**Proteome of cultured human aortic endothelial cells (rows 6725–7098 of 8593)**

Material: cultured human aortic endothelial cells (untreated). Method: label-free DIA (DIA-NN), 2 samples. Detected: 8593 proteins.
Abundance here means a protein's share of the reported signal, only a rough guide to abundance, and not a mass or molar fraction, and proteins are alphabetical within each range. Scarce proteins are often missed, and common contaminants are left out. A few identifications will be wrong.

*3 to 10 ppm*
gene	protein
ACTR3B	Actin-related protein 3B
AFF1	AF4/FMR2 family member 1
ALDH1L1/ALDH1L2	Cytosolic 10-formyltetrahydrofolate dehydrogenase
ALG10/ALG10B	Dol-P-Glc:Glc(2)Man(9)GlcNAc(2)-PP-Dol alpha-1,2-glucosyltransferase
AMMECR1L	AMMECR1-like protein
ANKRD44	Serine/threonine-protein phosphatase 6 regulatory ankyrin repeat subunit B
APBA2	Amyloid-beta A4 precursor protein-binding family A member 2
APOBEC3B	DNA dC->dU-editing enzyme APOBEC-3B
ARL14EP	ARL14 effector protein
ARL5B	ADP-ribosylation factor-like protein 5B
ARMCX6	Protein ARMCX6
ASB3	Ankyrin repeat and SOCS box protein 3
ASB9	Ankyrin repeat and SOCS box protein 9
ASXL2	Putative Polycomb group protein ASXL2
ATF2	Cyclic AMP-dependent transcription factor ATF-2
ATXN1	Ataxin-1
ATXN1L	Ataxin-1-like
AUH	Methylglutaconyl-CoA hydratase, mitochondrial
AURKA	Aurora kinase A
B9D2	B9 domain-containing protein 2
BAP1	Ubiquitin carboxyl-terminal hydrolase BAP1
BCL2L2	Bcl-2-like protein 2
BEND3	BEN domain-containing protein 3
BMP2	Bone morphogenetic protein 2
BTBD10	BTB/POZ domain-containing protein 10
BTBD9	BTB/POZ domain-containing protein 9
C1GALT1C1	C1GALT1-specific chaperone 1
C2orf69	Mitochondrial protein C2orf69
C3	Complement C3
C3orf38	Uncharacterized protein C3orf38
CALHM2	Calcium homeostasis modulator protein 2
CASTOR1	Cytosolic arginine sensor for mTORC1 subunit 1
CCDC106	Coiled-coil domain-containing protein 106
CCDC12	Coiled-coil domain-containing protein 12
CCDC186	Coiled-coil domain-containing protein 186
CCNL1	Cyclin-L1
CDAN1	Codanin-1
CDC20	Cell division cycle protein 20 homolog
CDC37L1	Hsp90 co-chaperone Cdc37-like 1
CDC45	Cell division control protein 45 homolog
CDK10	Cyclin-dependent kinase 10
CENPA	Histone H3-like centromeric protein A
CENPE	Centromere-associated protein E
CEP250	Centrosome-associated protein CEP250
CFAP36	Cilia- and flagella-associated protein 36
CHTF18	Chromosome transmission fidelity protein 18 homolog
CLDN11	Claudin-11
CLEC1A	C-type lectin domain family 1 member A
CPNE7	Copine-7
CSF1	Macrophage colony-stimulating factor 1
CSNK1G3	Casein kinase I isoform gamma-3
CTH	Cystathionine gamma-lyase
CTSH	Pro-cathepsin H
CYB561	Transmembrane ascorbate-dependent reductase CYB561
CYB5D2	Neuferricin
CYB5R4	Cytochrome b5 reductase 4
CYP2U1	Cytochrome P450 2U1
DCAF11	DDB1- and CUL4-associated factor 11
DCP2	m7GpppN-mRNA hydrolase
DCUN1D4	DCN1-like protein 4
DDX55	ATP-dependent RNA helicase DDX55
DDX60L	Probable ATP-dependent RNA helicase DDX60-like
DENND4A	C-myc promoter-binding protein
DENND4B	DENN domain-containing protein 4B
DENND5A	DENN domain-containing protein 5A
DGKQ	Diacylglycerol kinase theta
DGUOK	Deoxyguanosine kinase, mitochondrial
DHRS13	Dehydrogenase/reductase SDR family member 13
DHRS3	Short-chain dehydrogenase/reductase 3
DHX32	Putative pre-mRNA-splicing factor ATP-dependent RNA helicase DHX32
DIXDC1	Dixin
DMWD	Dystrophia myotonica WD repeat-containing protein
DNAAF2	Protein kintoun
DPH6	Diphthine--ammonia ligase
DUS1L	tRNA-dihydrouridine(16/17) synthase [NAD(P)(+)]-like
DXO	Decapping and exoribonuclease protein
EBAG9	Receptor-binding cancer antigen expressed on SiSo cells
EEF1AKMT1	EEF1A lysine methyltransferase 1
ELAPOR2	Endosome/lysosome-associated apoptosis and autophagy regulator family member 2
EMSY	BRCA2-interacting transcriptional repressor EMSY
EPB41L4A	Band 4.1-like protein 4A
ERICH1	Glutamate-rich protein 1
EVI2B	Protein EVI2B
EVL	Ena/VASP-like protein
EXT1	Exostosin-1
FAAP100	Fanconi anemia core complex-associated protein 100
FAM107A	Actin-associated protein FAM107A
FAM210B	Protein FAM210B, mitochondrial
FAM76B	Protein FAM76B
FAM83G	Protein FAM83G
FAM89A	Protein FAM89A
FAM8A1	Protein FAM8A1
FARP2	FERM, ARHGEF and pleckstrin domain-containing protein 2
FBXL15	F-box/LRR-repeat protein 15
FBXL6	F-box/LRR-repeat protein 6
FBXO45	F-box/SPRY domain-containing protein 1
FBXW11	F-box/WD repeat-containing protein 11
FERRY3	Ferry endosomal RAB5 effector complex subunit 3
FGFR1	Fibroblast growth factor receptor 1
FGFR1OP2	FGFR1 oncogene partner 2
FHIP1B	FHF complex subunit HOOK-interacting protein 1B
FOXC2	Forkhead box protein C2
FOXJ3	Forkhead box protein J3
FRA10AC1	Protein FRA10AC1
GAB2	GRB2-associated-binding protein 2
GABARAPL1	Gamma-aminobutyric acid receptor-associated protein-like 1
GBP4	Guanylate-binding protein 4
GDPGP1	GDP-D-glucose phosphorylase 1
GEMIN8	Gem-associated protein 8
GJA5	Gap junction alpha-5 protein
GPN3	GPN-loop GTPase 3
GPRASP2	G-protein coupled receptor-associated sorting protein 2
GPRIN1	G protein-regulated inducer of neurite outgrowth 1
GPX3	Glutathione peroxidase 3
GRK6	G protein-coupled receptor kinase 6
GTPBP3	5-taurinomethyluridine-[tRNA] synthase subunit GTPB3, mitochondrial
GULP1	PTB domain-containing engulfment adapter protein 1
HABP2	Factor VII-activating protease
HAUS2	HAUS augmin-like complex subunit 2
HAUS3	HAUS augmin-like complex subunit 3
HAUS8	HAUS augmin-like complex subunit 8
HDAC8	Histone deacetylase 8
HELLS	Lymphoid-specific helicase
HERC3	Probable E3 ubiquitin-protein ligase HERC3
HGFAC	Hepatocyte growth factor activator serine protease
HMCES	Abasic site processing protein HMCES
HMG20B	SWI/SNF-related matrix-associated actin-dependent regulator of chromatin subfamily E member 1-related
HOMER1	Homer protein homolog 1
HPDL	4-hydroxyphenylpyruvate dioxygenase-like protein
HPS3	BLOC-2 complex member HPS3
HPS5	BLOC-2 complex member HPS5
IFIH1	Interferon-induced helicase C domain-containing protein 1
IFITM2	Interferon-induced transmembrane protein 2
IFNGR1	Interferon gamma receptor 1
IFT172	Intraflagellar transport protein 172 homolog
IFT20	Intraflagellar transport protein 20 homolog
IFT74	Intraflagellar transport protein 74 homolog
IFT81	Intraflagellar transport protein 81 homolog
INCENP	Inner centromere protein
INO80	Chromatin-remodeling ATPase INO80
IQCJ-SCHIP1/SCHIP1	IQCJ-SCHIP1 readthrough transcript protein
ITGA1	Integrin alpha-1
JADE3	Protein Jade-3
JMJD7	Bifunctional peptidase and (3S)-lysyl hydroxylase JMJD7
KCTD21	BTB/POZ domain-containing protein KCTD21
KDELR1	ER lumen protein-retaining receptor 1
KDM1B	Lysine-specific histone demethylase 2
KDM5A	Lysine-specific demethylase 5A
KDM8	Bifunctional peptidase and arginyl-hydroxylase JMJD5
KIF20A	Kinesin-like protein KIF20A
KIF22	Kinesin-like protein KIF22
KLHL20	Kelch-like protein 20
KLHL7	Kelch-like protein 7
KMT2A	Histone-lysine N-methyltransferase 2A
KNSTRN	Small kinetochore-associated protein
KRTDAP	Keratinocyte differentiation-associated protein
LACC1	Purine nucleoside phosphorylase LACC1
LARP1B	La-related protein 1B
LATS1	Serine/threonine-protein kinase LATS1
LENG1	Leukocyte receptor cluster member 1
LGALSL	Galectin-related protein
LIMS2	LIM and senescent cell antigen-like-containing domain protein 2
LIN54	Protein lin-54 homolog
LMBRD1	Lysosomal cobalamin transport escort protein LMBD1
LRCH2	Leucine-rich repeat and calponin homology domain-containing protein 2
LRRC8E	Volume-regulated anion channel subunit LRRC8E
LYPD1	Ly6/PLAUR domain-containing protein 1
LYSMD3	LysM and putative peptidoglycan-binding domain-containing protein 3
MADD	MAP kinase-activating death domain protein
MAP2K7	Dual specificity mitogen-activated protein kinase kinase 7
MAP3K5	Mitogen-activated protein kinase kinase kinase 5
MAPK11	Mitogen-activated protein kinase 11
MBLAC1	Metallo-beta-lactamase domain-containing protein 1
MED13L	Mediator of RNA polymerase II transcription subunit 13-like
MED28	Mediator of RNA polymerase II transcription subunit 28
MED7	Mediator of RNA polymerase II transcription subunit 7
MFSD12	Major facilitator superfamily domain-containing protein 12
MIB1	E3 ubiquitin-protein ligase MIB1
MICA	MHC class I polypeptide-related sequence A
MIEF1	Mitochondrial dynamics protein MIEF1
MITD1	MIT domain-containing protein 1
MKNK2	MAP kinase-interacting serine/threonine-protein kinase 2
MLYCD	Malonyl-CoA decarboxylase, mitochondrial
MRPL52	Large ribosomal subunit protein mL52
MSL2	E3 ubiquitin-protein ligase MSL2
MSL3	MSL complex subunit 3
MSMO1	Methylsterol monooxygenase 1
MTERF3	Transcription termination factor 3, mitochondrial
MTMR3	Phosphatidylinositol-3,5-bisphosphate 3-phosphatase MTMR3
MTRES1	Mitochondrial transcription rescue factor 1
MX1	Interferon-induced GTP-binding protein Mx1
MYO9A	Unconventional myosin-IXa
NAB2	NGFI-A-binding protein 2
NACC2	Nucleus accumbens-associated protein 2
NBEA	Neurobeachin
NCAPD3	Condensin-2 complex subunit D3
NCKAP5L	Nck-associated protein 5-like
NCOA4	Nuclear receptor coactivator 4
NEIL1	Endonuclease 8-like 1
NEMP1	Nuclear envelope integral membrane protein 1
NFATC3	Nuclear factor of activated T-cells, cytoplasmic 3
NFIA	Nuclear factor 1 A-type
NFIX	Nuclear factor 1 X-type
NFX1	Transcriptional repressor NF-X1
NOX4	NADPH oxidase 4
NPHP3	Nephrocystin-3
NRGN	Neurogranin
NSD3	Histone-lysine N-methyltransferase NSD3
NSMCE1	Non-structural maintenance of chromosomes element 1 homolog
NSMCE2	E3 SUMO-protein ligase NSE2
NSUN6	tRNA (cytosine(72)-C(5))-methyltransferase NSUN6
OAS2	2'-5'-oligoadenylate synthase 2
ODC1	Ornithine decarboxylase
ODF2	Outer dense fiber protein 2
OLFML3	Olfactomedin-like protein 3
OSGEPL1	tRNA N6-adenosine threonylcarbamoyltransferase, mitochondrial
PAAT	ATPase PAAT
PABIR1	PPP2R1A-PPP2R2A-interacting phosphatase regulator 1
PAN2	PAN2-PAN3 deadenylation complex catalytic subunit PAN2
PANK2	Pantothenate kinase 2, mitochondrial
PAPOLG	Poly(A) polymerase gamma
PARP10	Protein mono-ADP-ribosyltransferase PARP10
PATZ1	POZ-, AT hook-, and zinc finger-containing protein 1
PAXIP1	PAX-interacting protein 1
PCMTD2	Protein-L-isoaspartate O-methyltransferase domain-containing protein 2
PCNX3	Pecanex-like protein 3
PDE5A	cGMP-specific 3',5'-cyclic phosphodiesterase
PDK1	[Pyruvate dehydrogenase (acetyl-transferring)] kinase isozyme 1, mitochondrial
PEX6	Peroxisomal ATPase PEX6
PHETA2	Sesquipedalian-2
PHF1	PHD finger protein 1
PHF20L1	PHD finger protein 20-like protein 1
PHF8	Histone lysine demethylase PHF8
PITPNM1	Membrane-associated phosphatidylinositol transfer protein 1
PJA1	E3 ubiquitin-protein ligase Praja-1
PJA2	E3 ubiquitin-protein ligase Praja-2
PLA2G4C	Cytosolic phospholipase A2 gamma
PMS2	Mismatch repair endonuclease PMS2
PNKD	Probable thioesterase PNKD
POLR3H	DNA-directed RNA polymerase III subunit RPC8
PPP1R3D	Protein phosphatase 1 regulatory subunit 3D
PPP2R5B	Serine/threonine-protein phosphatase 2A 56 kDa regulatory subunit beta isoform
PRDM10	PR domain zinc finger protein 10
PRKAB2	5'-AMP-activated protein kinase subunit beta-2
PRKG1	cGMP-dependent protein kinase 1
PRR14L	Protein PRR14L
PRUNE2	Protein prune homolog 2
PTAR1	Protein prenyltransferase alpha subunit repeat-containing protein 1
PTCD1	Pentatricopeptide repeat-containing protein 1, mitochondrial
PUS7L	Pseudouridylate synthase PUS7L
PYGO2	Pygopus homolog 2
RAB34	Ras-related protein Rab-34
RAB3IP	Rab-3A-interacting protein
RAD1	Cell cycle checkpoint protein RAD1
RASSF8	Ras association domain-containing protein 8
RCCD1	RCC1 domain-containing protein 1
REEP4	Receptor expression-enhancing protein 4
RELN	Reelin
RERE	Arginine-glutamic acid dipeptide repeats protein
RFX2	DNA-binding protein RFX2
RGL1	Ral guanine nucleotide dissociation stimulator-like 1
RGS20	Regulator of G-protein signaling 20
RHBDF1	Inactive rhomboid protein 1
RHBDF2	Inactive rhomboid protein 2
RIC8B	Chaperone Ric-8B
RLF	Zinc finger protein Rlf
RLIM	E3 ubiquitin-protein ligase RLIM
RNASEH1	Ribonuclease H1
RNASEL	2-5A-dependent ribonuclease
RNF170	E3 ubiquitin-protein ligase RNF170
RNF220	E3 ubiquitin-protein ligase RNF220
RNF41	E3 ubiquitin-protein ligase NRDP1
RNPC3	RNA-binding region-containing protein 3
RPS6KC1	Ribosomal protein S6 kinase delta-1
RPUSD3	Mitochondrial mRNA pseudouridine synthase RPUSD3
RSBN1	Lysine-specific demethylase 9
RTKN	Rhotekin
SAMD4A	Protein Smaug homolog 1
SARAF	Store-operated calcium entry-associated regulatory factor
SARM1	NAD(+) hydrolase SARM1
SCARF2	Scavenger receptor class F member 2
SCYL3	Protein-associating with the carboxyl-terminal domain of ezrin
SDC3	Syndecan-3
SEMA4C	Semaphorin-4C
SERPINF1	Pigment epithelium-derived factor
SFRP1	Secreted frizzled-related protein 1
SH3BP5	SH3 domain-binding protein 5
SIPA1L1	Signal-induced proliferation-associated 1-like protein 1
SLC20A1	Sodium-dependent phosphate transporter 1
SLC25A16	Solute carrier family 25 member 16
SLC25A40	Mitochondrial glutathione transporter SLC25A40
SLC25A51	Mitochondrial nicotinamide adenine dinucleotide transporter SLC25A51
SLC29A3	Equilibrative nucleoside transporter 3
SLC30A5	Proton-coupled zinc antiporter SLC30A5
SLC35B3	Adenosine 3'-phospho 5'-phosphosulfate transporter 2
SLC46A3	Lysosomal proton-coupled steroid conjugate and bile acid symporter SLC46A3
SLC5A6	Sodium-dependent multivitamin transporter
SLU7	Pre-mRNA-splicing factor SLU7
SNX30	Sorting nexin-30
SOX17	Transcription factor SOX-17
SP140L	Nuclear body protein SP140-like protein
SPAG1	Sperm-associated antigen 1
SPAG5	Sperm-associated antigen 5
SPATA33	Spermatogenesis-associated protein 33
SPHK2	Sphingosine kinase 2
STARD10	START domain-containing protein 10
STARD5	StAR-related lipid transfer protein 5
STBD1	Starch-binding domain-containing protein 1
STIM2	Stromal interaction molecule 2
SUPT20H	Transcription factor SPT20 homolog
SUPT3H	Transcription initiation protein SPT3 homolog
SURF2	Surfeit locus protein 2
SUSD5	Sushi domain-containing protein 5
SYT1	Synaptotagmin-1
SYT11	Synaptotagmin-11
SZT2	KICSTOR complex protein SZT2
TACC3	Transforming acidic coiled-coil-containing protein 3
TADA1	Transcriptional adapter 1
TAF12	Transcription initiation factor TFIID subunit 12
TBC1D1	TBC1 domain family member 1
TBC1D9	TBC1 domain family member 9
TCEAL9	Transcription elongation factor A protein-like 9
TDRP	Testis development-related protein
TFPT	TCF3 fusion partner
THSD7A	Thrombospondin type-1 domain-containing protein 7A
TIMM10B	Mitochondrial import inner membrane translocase subunit Tim10 B
TIMM17A	Mitochondrial import inner membrane translocase subunit Tim17-A
TIMMDC1	Complex I assembly factor TIMMDC1, mitochondrial
TLK2	Serine/threonine-protein kinase tousled-like 2
TMEM115	Transmembrane protein 115
TMEM175	Endosomal/lysosomal proton channel TMEM175
TMEM177	Transmembrane protein 177
TMOD2	Tropomodulin-2
TNFAIP1	BTB/POZ domain-containing adapter for CUL3-mediated RhoA degradation protein 2
TNFRSF1B	Tumor necrosis factor receptor superfamily member 1B
TNFSF10	Tumor necrosis factor ligand superfamily member 10
TONSL	Tonsoku-like protein
TRIM46	Tripartite motif-containing protein 46
TRIM59	Tripartite motif-containing protein 59
TSC1	Hamartin
TSEN2	tRNA-splicing endonuclease subunit Sen2
TSPAN18	Tetraspanin-18
TUSC3	Dolichyl-diphosphooligosaccharide--protein glycosyltransferase subunit TUSC3
TXNDC11	Thioredoxin domain-containing protein 11
TXNL4B	Thioredoxin-like protein 4B
UBE2J2	Ubiquitin-conjugating enzyme E2 J2
ULK1	Serine/threonine-protein kinase ULK1
UNC93B1	Protein unc-93 homolog B1
UNK	RING finger protein unkempt homolog
USP33	Ubiquitin carboxyl-terminal hydrolase 33
USP36	Ubiquitin carboxyl-terminal hydrolase 36
UTP23	rRNA-processing protein UTP23 homolog
VPS13D	Intermembrane lipid transfer protein VPS13D
WDR20	WD repeat-containing protein 20
WWC2	Protein WWC2
YAF2	YY1-associated factor 2
YOD1	Ubiquitin thioesterase OTU1
ZBTB2	Zinc finger and BTB domain-containing protein 2
ZBTB33	Transcriptional regulator Kaiso
ZC3H10	Zinc finger CCCH domain-containing protein 10
ZCCHC2	Zinc finger CCHC domain-containing protein 2
ZCCHC4	rRNA N(6)-adenosine-methyltransferase ZCCHC4
ZDHHC14	Palmitoyltransferase ZDHHC14
ZDHHC24	Probable palmitoyltransferase ZDHHC24
ZER1	Protein zer-1 homolog
ZFPM1	Zinc finger protein ZFPM1
ZNF24	Zinc finger protein 24
ZNF280C	Zinc finger protein 280C
ZNF451	E3 SUMO-protein ligase ZNF451
ZNF574	Zinc finger protein 574
ZNF592	Zinc finger protein 592
ZNF740	Zinc finger protein 740
ZNHIT3	Zinc finger HIT domain-containing protein 3
ZNRF1	E3 ubiquitin-protein ligase ZNRF1